Arabidopsis thaliana GEBP GLABROUS1 enhancer-binding protein [Q9ASZ1]

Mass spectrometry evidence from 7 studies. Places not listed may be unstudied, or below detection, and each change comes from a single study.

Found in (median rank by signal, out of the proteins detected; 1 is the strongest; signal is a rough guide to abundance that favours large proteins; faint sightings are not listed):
• seed — rank 1700 of 7800 (1 study)
• dry seed — rank 1600 of 2800 (1 study)
• whole plant — rank 3700 of 7500 (2 studies, 2400 to 5100)

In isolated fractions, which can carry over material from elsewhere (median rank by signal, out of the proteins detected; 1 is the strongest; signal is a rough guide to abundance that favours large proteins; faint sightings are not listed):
• leaf nuclei, nuclear extract — rank 420 of 1600 (1 study)
• inflorescence, nuclei-enriched extract — rank 940 of 3200 (1 study)

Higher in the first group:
• seeds of Arabidopsis thaliana accession Cvi-0 vs seeds of Arabidopsis thaliana accession Col-0; Cvi-0 vs Col-0, imbibed seeds, polysomal fraction: quantified only in Cvi IM poly (n=3)

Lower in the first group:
• seeds of Arabidopsis thaliana accession Cvi-0; imbibed (48 h) vs after-ripened seeds, monosomal fraction: 2.5x (n=3)